T cell receptor alpha variable 12D-1 (Trav12-1), Mus musculus

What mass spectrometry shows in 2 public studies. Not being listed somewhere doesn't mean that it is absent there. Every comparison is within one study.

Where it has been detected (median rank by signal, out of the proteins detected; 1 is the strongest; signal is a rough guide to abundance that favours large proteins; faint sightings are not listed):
CD4+ T cells; #4900 of 7500 (2 studies, 4800 to 5000)

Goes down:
CD3/CD28 activation for 24 h vs non-stimulated, empty vector [primary CD4+ T cells from mice transduced with an empty vector]: 1.6-fold (n=4)
CD3/CD28 activation for 48 h vs non-stimulated, empty vector [primary CD4+ T cells from mice transduced with an empty vector]: 2-fold (n=4)